== Mis18bp1 (Mis18-binding protein 1) in Mus musculus [Q80WQ8] ==

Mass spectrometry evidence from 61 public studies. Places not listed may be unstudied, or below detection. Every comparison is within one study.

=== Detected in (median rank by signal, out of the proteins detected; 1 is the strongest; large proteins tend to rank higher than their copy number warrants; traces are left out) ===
- cortical GFP-negative cells | rank 1200 of 3200 (1 study)
- preCFU-E bone marrow progenitors | rank 1800 of 4400 (1 study)
- preMegE bone marrow progenitors | rank 1800 of 4200 (1 study)
- Ba/F3 cells | rank 2300 of 5700 (1 study)
- MH22a cells | rank 2500 of 6300 (1 study)
- E0771 cells | rank 2700 of 6000 (1 study)
- γδT17 cells | rank 2900 of 6100 (1 study)
- Neuro-2a cells | rank 3300 of 7200 (2 studies, 1700 to 4900)
- BV-2 cells | rank 3200 of 6100 (2 studies, 2700 to 3600)
- spermatocytes | rank 3500 of 7000 (1 study)
- embryonic stem cells | rank 3400 of 6100 (11 studies, middle half 1900 to 3900)
- lymph node T cells | rank 3600 of 7000 (1 study)
- pluripotent stem cells | rank 3600 of 7000 (1 study)
- Th2 cells | rank 3700 of 7200 (2 studies, 3500 to 4000)
- B cells | rank 3900 of 7500 (1 study)
- forearm bone | rank 3600 of 6400 (1 study)
- blood progenitor cells | rank 4400 of 8300 (1 study)
- Hepa 1-6 cells | rank 4400 of 7800 (1 study)
- spermatogonia | rank 4200 of 7300 (1 study)
- IMG microglial cells | rank 4400 of 7700 (2 studies, 3500 to 5200)
- J774A.1 cells | rank 3800 of 5900 (1 study)
- B16-F10 cells | rank 4300 of 7400 (1 study)
- immortalized bone marrow-derived macrophages | rank 4000 of 6300 (1 study)
- round spermatids | rank 4400 of 7000 (1 study)
- ML-1 cells | rank 4500 of 7000 (1 study)
- T cells | rank 5000 of 7400 (1 study)
- bone marrow-derived macrophages | rank 5200 of 7800 (1 study)
- CD8+ T cells | rank 5100 of 7700 (3 studies, 4500 to 5300)

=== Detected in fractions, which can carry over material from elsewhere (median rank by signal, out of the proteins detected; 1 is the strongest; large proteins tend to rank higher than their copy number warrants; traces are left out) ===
- embryonic stem cells, mitotic chromosomes | rank 540 of 3100 (1 study)
- pluripotent stem cells, chromatin | rank 920 of 5600 (1 study)
- embryonic stem cells, chromatin | rank 860 of 4200 (3 studies, 830 to 1800)

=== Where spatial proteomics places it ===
- nuclear chromatin | E14TG2a cells
- chromatin | E14TG2a cells

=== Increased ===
- B cells purified from lymph nodes of adult C57BL/6 mice; anti-CD40 + IL-4 (40 h) vs naive: quantified only in CD40 + IL-4 (n=3)
- B cells purified from lymph nodes of adult C57BL/6 mice; anti-IgM (40 h) vs naive: quantified only in IgM (n=3)
- B cells purified from lymph nodes of adult C57BL/6 mice; anti-IgM + anti-CD40 (40 h) vs naive: quantified only in IgM + CD40 (n=3)
- B cells purified from lymph nodes of adult C57BL/6 mice; anti-IgM + anti-CD40 + IL-4 (40 h) vs naive: quantified only in IgM + CD40 + IL-4 (n=3)
- B cells purified from lymph nodes of adult C57BL/6 mice; anti-IgM + IL-4 (40 h) vs naive: quantified only in IgM + IL-4 (n=3)
- activated OT-1 CD8 T cells expanded in culture from mouse lymph nodes, fixed and sorted by cell cycle phase; G2 and M phase vs late G1 phase: 1.6-fold (n=3)
- CD8+ T cells from wild-type mice; CD3/CD28 stimulation for 48 h vs not stimulated, Foxk1 knockout: quantified only in KO 48 h (n=4)
- mouse embryonic fibroblasts and early iPSC colonies during reprogramming with Yamanaka factors; CYLD-deficient vs wild-type, day 4 of reprogramming: 1.5-fold (n=3)
- mouse embryonic fibroblasts and early iPSC colonies during reprogramming with Yamanaka factors; day 3 vs day 0 of reprogramming, wild-type: 1.8-fold (n=3)
- sorted male germ cells from mouse testis; early diplotene vs late pachytene spermatocytes: 1.9-fold (n=3)

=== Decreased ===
- splenic B cells from Cd23-cre mice activated for 24 h on CD40L-expressing feeder cells with IL-4; Eif4a1 knockout vs wild type: quantified only in Control (n=3)
- primary B cells from mouse lymph nodes, activated in culture; rapamycin vs no rapamycin, both with anti-IgM + anti-CD40 + IL-4: quantified only in IgM+CD40+IL-4 (n=3)
- tibial bone marrow of adult male C57BL/6JCrl mice; adenine-induced chronic kidney disease vs control diet, both vehicle-treated: 1.5-fold (n=5)
- membrane fraction of bone marrow cells from INR leukemic mice co-cultured with bone marrow endothelial cells; Compound 27 Elovl1 inhibitor (7 days) vs vehicle: quantified only in 7 d vehicle (n=3)
- primary CD4+ T cells from mice transduced with an empty vector; CD3/CD28 activation for 48 h vs non-stimulated, empty vector: 1.5-fold (n=4)
- mouse EPP2 pancreatic cancer cells with doxycycline-induced Cas9; Ctu1 knockout vs control, both DMSO: 1.7-fold (n=5)
- mouse EPP2 pancreatic cancer cells with doxycycline-induced Cas9; Elp3 knockout vs control, both DMSO: 1.7-fold (n=5)
- mouse EPP2 pancreatic cancer cells with doxycycline-induced Cas9; Ctu1 knockout vs control, both with 50 nM rapamycin: 2.4-fold (n=5)
- mouse EPP2 pancreatic cancer cells with doxycycline-induced Cas9; Elp3 knockout vs control, both with 50 nM rapamycin: 1.8-fold (n=5); this study has 2 more such comparisons
- mouse embryonic stem cell-derived gastruloids; 72 h vs 0 h: quantified only in 0 h (n=3)
- mouse embryonic stem cell-derived gastruloids; 96 h vs 0 h: quantified only in 0 h (n=3)
- mouse embryonic stem cell-derived gastruloids; 120 h vs 0 h: quantified only in 0 h (n=3)
- sorted male germ cells from mouse testis; early pachytene vs zygotene spermatocytes: 1.7-fold (n=3)

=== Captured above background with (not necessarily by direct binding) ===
- streptavidin pull-downs of nuclear lysates from mouse embryonic stem cells expressing BASU-tagged constructs; CBX1 reader-BASU pull-down vs nuclear BASU alone: quantified only in CBX1 reader (n=4)
- mitotic lysate pellet of metaphase-arrested mouse E14Tg2a embryonic stem cells; flow-sorted mitotic chromosomes vs mitotic lysate pellet: 5.8-fold (n=3)
- streptavidin pull-downs after antibody-targeted ProtA-Turbo biotinylation in mouse embryonic stem cells; H3K9me3-targeted ProtA-Turbo vs IgG-targeted control, in Suv39h wild-type cells: 3.8-fold (n=2)
- streptavidin pull-downs after antibody-targeted ProtA-Turbo biotinylation in mouse embryonic stem cells; H3K9me3-targeted ProtA-Turbo vs IgG-targeted control, in Suv39h1/2 double knockout cells: 2.4-fold (n=3)
- streptavidin pull-downs of biotinylated proteins from S-phase synchronized mouse NIH3T3 cells; POLE3-TurboID pull-down vs control: quantified only in POLE3 (n=2)
- streptavidin pull-downs of biotinylated proteins from S-phase synchronized mouse NIH3T3 cells; POLE4-TurboID pull-down vs control: quantified only in POLE4 (n=2)

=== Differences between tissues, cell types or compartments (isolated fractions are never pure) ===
- Mus musculus; GFP-positive interneurons vs GFP-negative cells, both from sham mice: 1.7-fold lower (n=6)

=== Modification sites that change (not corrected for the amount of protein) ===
- S134 phosphorylation (Q80WQ8): mouse Ba/F3 pro-B cells expressing JAK2; ruxolitinib and EPO vs EPO alone, wild-type JAK2: quantified only in WT EPO (n=4)
- S191 phosphorylation (UID38527): mouse IB10 embryonic stem cells; 1 Gy X-rays vs unirradiated, 4 h after irradiation: 2-fold lower (n=6)
- S212 phosphorylation (Q80WQ8): mouse Ba/F3 pro-B cells expressing JAK2; JAK2 V617F vs wild-type JAK2, both untreated: 1.9-fold lower (n=4)
- S215 phosphorylation (Q80WQ8): mouse NIH3T3 cell clones stably expressing human Erk1; day 3 vs day 1 after plating, wild-type Erk1: 4-fold lower (n=3)
- S478 phosphorylation (Q80WQ8): mouse Ba/F3 cells expressing FLT3-ITD with the insertion in the juxtamembrane domain; quizartinib (24 h) vs untreated: 1.7-fold lower (n=4)
- S560 phosphorylation (Q80WQ8): Erk1-knockout, Erk2-null mouse embryonic stem cells expressing analogue-sensitive Erk2 Q103A and inducible cRAF-ErT2; 4OHT induction of cRAF-ErT2 (2 h) vs non-induced, both with DMSO: 1.5-fold lower (n=3)
- S635 phosphorylation (UID109245): mouse IB10 embryonic stem cells; 1 Gy X-rays vs unirradiated, 4 h after irradiation: 2.6-fold lower (n=6)
- S635 and/or S638 phosphorylation (Q80WQ8): mouse Ba/F3 pro-B cells expressing JAK2; JAK2 V617F vs wild-type JAK2, both untreated: 2-fold higher (n=4)
- S638 phosphorylation (UID109246): mouse IB10 embryonic stem cells; 1 Gy X-rays vs unirradiated, 4 h after irradiation: 2.3-fold lower (n=6)
- S677 phosphorylation (Q80WQ8): mouse embryonic stem cells grown in SILAC medium; etoposide (0.5 µM, 4 h) vs untreated: 1.6-fold lower (n=2)
- S887 phosphorylation (Q80WQ8): mouse embryonic stem cells (E14TG2a) differentiated towards epiblast-like cells; 30 min of epiblast-like cell induction vs untreated: 8.4-fold higher (n=4)
- S887 phosphorylation (Q80WQ8): mouse embryonic stem cells (E14TG2a) differentiated towards epiblast-like cells; 1 h of epiblast-like cell induction vs untreated: 7.1-fold higher (n=4)
- S894 phosphorylation (Q80WQ8): mouse embryonic stem cells (E14TG2a) differentiated towards epiblast-like cells; 1 h of epiblast-like cell induction vs untreated: 6.1-fold higher (n=4)
- S907 phosphorylation (Q80WQ8): mouse Ba/F3 pro-B cells expressing JAK2; EPO vs untreated, wild-type JAK2: 2-fold lower (n=4)
- S907 phosphorylation (Q80WQ8): mouse embryonic stem cells grown in SILAC medium; etoposide (0.5 µM, 4 h) vs untreated: 1.7-fold lower (n=2)
- T226 and/or T235 phosphorylation (Q80WQ8): mouse Ba/F3 pro-B cells expressing JAK2 V617F; Ybx1 shRNA knockdown vs non-targeting shRNA: 1.9-fold higher (n=4)
- T557 phosphorylation (Q80WQ8): Erk1-knockout, Erk2-null mouse embryonic stem cells expressing analogue-sensitive Erk2 Q103A and inducible cRAF-ErT2; 4OHT induction of cRAF-ErT2 (2 h) vs non-induced, both with DMSO: 1.5-fold lower (n=3)
- T857 phosphorylation (Q80WQ8): Erk1-knockout, Erk2-null mouse embryonic stem cells expressing analogue-sensitive Erk2 Q103A and inducible cRAF-ErT2; 4OHT induction of cRAF-ErT2 (2 h) vs non-induced, both with DMSO: 1.4-fold higher (n=3)
- T900 phosphorylation (Q80WQ8): mouse Ba/F3 pro-B cells expressing JAK2; EPO vs untreated, wild-type JAK2: 1.8-fold lower (n=4)
- T900 phosphorylation (Q80WQ8): mouse embryonic stem cells grown in SILAC medium; etoposide (0.5 µM, 4 h) vs untreated: 2.5-fold lower (n=2)